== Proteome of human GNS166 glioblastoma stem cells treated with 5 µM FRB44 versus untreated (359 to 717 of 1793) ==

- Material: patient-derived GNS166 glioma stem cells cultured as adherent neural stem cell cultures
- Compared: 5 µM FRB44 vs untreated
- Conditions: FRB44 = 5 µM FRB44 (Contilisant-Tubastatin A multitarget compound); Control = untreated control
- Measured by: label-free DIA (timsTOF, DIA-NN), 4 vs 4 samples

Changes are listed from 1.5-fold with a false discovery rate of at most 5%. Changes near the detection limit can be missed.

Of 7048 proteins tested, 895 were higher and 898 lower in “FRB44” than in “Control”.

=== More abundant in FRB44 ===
gene	fold change	consistent replicates
SND1	2.3-fold	4/4
ARMCX4	2.3-fold	4/4
CDC37	2.3-fold	4/4
JPH1	2.3-fold	4/4
YWHAB	2.3-fold	4/4
PRAF2	2.3-fold	4/4
PODXL	2.3-fold	4/4
ANXA5	2.3-fold	4/4
OASL	2.3-fold	4/4
KATNAL1	2.3-fold	4/4
APOE	2.3-fold	4/4
LPCAT2	2.3-fold	4/4
CLN5	2.3-fold	4/4
RAB23	2.3-fold	4/4
CHML	2.3-fold	4/4
HMOX1	2.3-fold	4/4
CDH6	2.3-fold	4/4
HM13	2.2-fold	4/4
PBXIP1	2.2-fold	4/4
CALU	2.2-fold	4/4
ELAVL3	2.2-fold	4/4
ITGB3	2.2-fold	4/4
SLC12A2	2.2-fold	4/4
AKAP12	2.2-fold	4/4
RRAS	2.2-fold	4/4
PREPL	2.2-fold	4/4
AGFG2	2.2-fold	4/4
SEPTIN10	2.2-fold	4/4
PLEKHA1	2.2-fold	4/4
RBKS	2.2-fold	3/3
MTCL3	2.2-fold	4/4
RAB8B	2.2-fold	4/4
MARCKS	2.2-fold	4/4
ULBP2	2.2-fold	4/4
CCDC124	2.2-fold	4/4
TXNDC17	2.2-fold	4/4
DENR	2.2-fold	4/4
PDK2	2.2-fold	4/4
SCARB2	2.2-fold	4/4
CDS2	2.2-fold	4/4
CXADR	2.2-fold	4/4
GABARAPL2	2.2-fold	4/4
CA12	2.2-fold	4/4
CBX8	2.2-fold	4/4
MAPKAPK5	2.2-fold	4/4
CFAP298	2.2-fold	4/4
ABCA7	2.2-fold	4/4
CETN3	2.2-fold	4/4
RAB5C	2.2-fold	4/4
CCNE2	2.2-fold	4/4
NEDD4L	2.2-fold	4/4
EIF1AX	2.1-fold	4/4
CNTN1	2.1-fold	4/4
POGLUT2	2.1-fold	4/4
PIP4K2A	2.1-fold	4/4
RTN1	2.1-fold	4/4
NANP	2.1-fold	4/4
TRMT10C	2.1-fold	4/4
MLLT3	2.1-fold	4/4
RMND1	2.1-fold	4/4
TMEM50A	2.1-fold	4/4
MLF1	2.1-fold	4/4
RAB33B	2.1-fold	4/4
CORO7	2.1-fold	4/4
MAPRE2	2.1-fold	4/4
CORO2A	2.1-fold	4/4
CYFIP2	2.1-fold	4/4
EXTL2	2.1-fold	4/4
IFT25	2.1-fold	4/4
TMA7	2.1-fold	4/4
TBC1D7	2.1-fold	4/4
UBE2E2	2.1-fold	4/4
SLC9A6	2.1-fold	4/4
BSG	2.1-fold	4/4
LAMC1	2.1-fold	4/4
GSTM3	2.1-fold	4/4
EMC6	2.1-fold	4/4
NME7	2.1-fold	4/4
ASS1	2.1-fold	4/4
UBTD2	2.1-fold	4/4
PLS1	2.1-fold	4/4
SH2D5	2.1-fold	4/4
FPGT	2.1-fold	4/4
SEC62	2.1-fold	4/4
SF3B4	2.1-fold	4/4
SEPTIN3	2.1-fold	4/4
HPCAL1	2.1-fold	4/4
KIAA0513	2.1-fold	4/4
SELENOS	2.1-fold	4/4
SNRPF	2-fold	4/4
VMP1	2-fold	4/4
FN1	2-fold	4/4
UBLCP1	2-fold	4/4
BPGM	2-fold	4/4
GLTP	2-fold	4/4
EHD3	2-fold	4/4
ADGRV1	2-fold	4/4
FAM120B	2-fold	4/4
TPPP3	2-fold	4/4
VPS37C	2-fold	4/4
RAB3IP	2-fold	4/4
FANCL	2-fold	2/2
FRA10AC1	2-fold	4/4
PGBD5	2-fold	3/3
SAMD9	2-fold	4/4
GDE1	2-fold	4/4
GALM	2-fold	4/4
PABIR2	2-fold	4/4
TMEM184C	2-fold	4/4
DIS3L2	2-fold	4/4
CBR1	2-fold	4/4
CYP2U1	2-fold	4/4
EZR	2-fold	4/4
CLYBL	2-fold	4/4
MYL9	2-fold	4/4
THEM6	2-fold	4/4
MAP9	2-fold	4/4
RBP1	2-fold	4/4
STX7	2-fold	4/4
LMBRD1	2-fold	4/4
RRBP1	2-fold	4/4
NUDT11	2-fold	4/4
SSR1	2-fold	4/4
OMA1	2-fold	4/4
HEXB	2-fold	4/4
CD274	2-fold	4/4
SSB	2-fold	4/4
EPHX1	2-fold	4/4
EFNB1	2-fold	4/4
RAP1B	2-fold	4/4
ERC1	2-fold	4/4
HS1BP3	2-fold	4/4
FBXO3	2-fold	4/4
HACE1	2-fold	4/4
DIABLO	2-fold	4/4
TCEAL3	2-fold	4/4
TSPYL5	2-fold	4/4
TMEM9B	2-fold	4/4
GEM	2-fold	4/4
KIF3A	2-fold	4/4
ERG28	2-fold	4/4
ARL6	2-fold	4/4
CCDC90B	2-fold	4/4
RAB39B	2-fold	4/4
SPAG9	2-fold	4/4
SORBS1	2-fold	4/4
SKP1	2-fold	4/4
SERINC1	2-fold	4/4
LPCAT3	1.9-fold	4/4
LRPAP1	1.9-fold	4/4
TRIM62	1.9-fold	4/4
SLC39A10	1.9-fold	4/4
DPYSL2	1.9-fold	4/4
TMEM63A	1.9-fold	4/4
MYO6	1.9-fold	4/4
MYH14	1.9-fold	4/4
HDGFL2	1.9-fold	4/4
FMNL3	1.9-fold	4/4
ATP6V1C1	1.9-fold	4/4
PLGRKT	1.9-fold	4/4
GET1	1.9-fold	4/4
FAM117B	1.9-fold	4/4
HSP90AB4P	1.9-fold	4/4
GATM	1.9-fold	4/4
SP4	1.9-fold	4/4
ATP1B1	1.9-fold	4/4
STK38L	1.9-fold	4/4
USP9X	1.9-fold	4/4
EEPD1	1.9-fold	4/4
ACOT13	1.9-fold	4/4
RAB29	1.9-fold	4/4
LAMP2	1.9-fold	4/4
NHEJ1	1.9-fold	4/4
ATP1A1	1.9-fold	4/4
CRYL1	1.9-fold	4/4
NCBP2	1.9-fold	4/4
SLC39A13	1.9-fold	4/4
GMFB	1.9-fold	4/4
TIGD2	1.9-fold	4/4
IL18	1.9-fold	4/4

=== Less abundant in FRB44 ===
symbol	fold change	consistent replicates
BARD1	2.4-fold	4/4
KEAP1	2.4-fold	4/4
ZNF512B	2.4-fold	4/4
ZNF91	2.4-fold	2/2
B3GALT6	2.4-fold	4/4
KPTN	2.4-fold	4/4
TAF10	2.3-fold	4/4
CENPT	2.3-fold	3/3
THAP11	2.3-fold	4/4
RPS29	2.3-fold	4/4
TOP2A	2.3-fold	4/4
TK1	2.3-fold	4/4
DUS1L	2.3-fold	4/4
AMMECR1	2.3-fold	4/4
MED28	2.3-fold	4/4
HOXB6	2.3-fold	4/4
KMT2D	2.3-fold	4/4
ARID1A	2.3-fold	4/4
H2AC18	2.3-fold	4/4
RAD18	2.3-fold	4/4
AP5S1	2.3-fold	4/4
TADA1	2.3-fold	4/4
COL11A1	2.3-fold	4/4
UFC1	2.3-fold	4/4
ISOC2	2.3-fold	4/4
BCL9	2.3-fold	3/3
TONSL	2.3-fold	4/4
DTX2	2.3-fold	4/4
SFSWAP	2.3-fold	4/4
ZC3H7B	2.3-fold	4/4
TNS3	2.3-fold	4/4
SHCBP1	2.3-fold	4/4
PI4KB	2.3-fold	4/4
TOE1	2.3-fold	4/4
SERPINH1	2.3-fold	4/4
KIF15	2.3-fold	4/4
NFKB1	2.3-fold	4/4
INTS14	2.2-fold	4/4
GPBP1	2.2-fold	3/3
KAT7	2.2-fold	4/4
ZNF428	2.2-fold	4/4
SATB2	2.2-fold	4/4
KIF23	2.2-fold	4/4
CDC42EP1	2.2-fold	4/4
ANK1	2.2-fold	4/4
FBLIM1	2.2-fold	4/4
TRPC4AP	2.2-fold	4/4
VCAN	2.2-fold	4/4
HCFC1	2.2-fold	4/4
ZYX	2.2-fold	4/4
NCAPD2	2.2-fold	4/4
DENND2B	2.2-fold	4/4
DNA2	2.2-fold	2/2
FBN1	2.2-fold	4/4
MAPK12	2.2-fold	3/3
DHRSX	2.2-fold	4/4
SMARCA4	2.2-fold	4/4
P3H3	2.2-fold	4/4
EAF1	2.2-fold	4/4
MFSD14B	2.2-fold	4/4
JADE1	2.2-fold	4/4
KCNMA1	2.2-fold	4/4
KDM3B	2.2-fold	4/4
PSRC1	2.2-fold	4/4
MED15	2.2-fold	4/4
RAC3	2.2-fold	4/4
TREX1	2.2-fold	4/4
H2BC26	2.2-fold	4/4
SMARCC1	2.2-fold	4/4
ACAT2	2.2-fold	4/4
CSNK1D	2.2-fold	4/4
ABHD5	2.1-fold	2/2
CERS2	2.1-fold	4/4
AMZ2	2.1-fold	4/4
ZDHHC4	2.1-fold	3/3
COL1A1	2.1-fold	4/4
IQCJ-SCHIP1/SCHIP1	2.1-fold	4/4
GPRASP2	2.1-fold	4/4
SUV39H2	2.1-fold	4/4
EPC2	2.1-fold	2/2
NHSL1	2.1-fold	4/4
MEPCE	2.1-fold	4/4
GALNT7	2.1-fold	4/4
CDCA2	2.1-fold	4/4
TYMS	2.1-fold	4/4
PKN3	2.1-fold	2/2
FANCI	2.1-fold	4/4
SREBF2	2.1-fold	4/4
DENND2A	2.1-fold	4/4
IFRD2	2.1-fold	4/4
PRSS23	2.1-fold	3/3
PATJ	2.1-fold	4/4
NCOR1	2.1-fold	4/4
NDUFAB1	2.1-fold	4/4
PAAT	2.1-fold	4/4
SPATS2L	2.1-fold	4/4
PBRM1	2.1-fold	4/4
TACO1	2.1-fold	4/4
MIB2	2.1-fold	4/4
CEP350	2.1-fold	4/4
PHF23	2.1-fold	4/4
DNMT3A	2.1-fold	4/4
RNF169	2.1-fold	3/3
TTK	2.1-fold	4/4
PIK3R2	2.1-fold	4/4
ATP6V0C	2.1-fold	4/4
FIRRM	2.1-fold	3/3
ADNP	2.1-fold	4/4
NR2F1	2.1-fold	4/4
RRM1	2.1-fold	4/4
QRICH1	2.1-fold	4/4
NTRK2	2.1-fold	4/4
ADCY3	2.1-fold	4/4
ENDOG	2.1-fold	4/4
SAMD4A	2.1-fold	4/4
SMARCB1	2.1-fold	4/4
SPOP	2.1-fold	4/4
TBC1D25	2.1-fold	4/4
TYW3	2.1-fold	4/4
PRR11	2.1-fold	2/2
UBASH3A	2.1-fold	4/4
EHMT1	2.1-fold	4/4
CIC	2.1-fold	4/4
NADK	2.1-fold	4/4
ASPSCR1	2.1-fold	4/4
PPIL2	2.1-fold	4/4
CIT	2.1-fold	4/4
SPC24	2.1-fold	4/4
RIOX2	2.1-fold	4/4
TAPBP	2.1-fold	4/4
ZNF462	2.1-fold	2/2
EP300	2.1-fold	4/4
SLC4A1AP	2.1-fold	4/4
CNIH4	2-fold	4/4
SMARCD1	2-fold	4/4
NUP50	2-fold	4/4
DVL3	2-fold	4/4
CWC25	2-fold	4/4
S100A9	2-fold	4/4
ITGB4	2-fold	4/4
NGRN	2-fold	4/4
MACROH2A2	2-fold	4/4
RXRA	2-fold	4/4
ZNF830	2-fold	4/4
HMG20A	2-fold	4/4
CENPI	2-fold	4/4
TMEM11	2-fold	4/4
RNF138	2-fold	4/4
TLK2	2-fold	4/4
SERINC5	2-fold	4/4
NSD2	2-fold	4/4
FNTB	2-fold	4/4
TRIM14	2-fold	4/4
ZNF655	2-fold	2/2
ERF	2-fold	4/4
PRDM10	2-fold	4/4
OBSL1	2-fold	4/4
PCYT1A	2-fold	4/4
FIGNL1	2-fold	4/4
PEX14	2-fold	4/4
PUM2	2-fold	4/4
TNRC6A	2-fold	4/4
FZD2	2-fold	4/4
CPEB2	2-fold	4/4
KIAA1191	2-fold	4/4
NCOA2	2-fold	3/3
CENPV	2-fold	4/4
EMG1	2-fold	4/4
SDC1	2-fold	4/4
MED13	2-fold	4/4
GPX8	2-fold	4/4
ZNF644	2-fold	4/4
RPP25L	2-fold	4/4
MTFR1L	2-fold	4/4
IRAK1	2-fold	4/4
C8orf82	2-fold	4/4
NDUFA12	2-fold	4/4
TMEM87A	2-fold	4/4
MELK	2-fold	4/4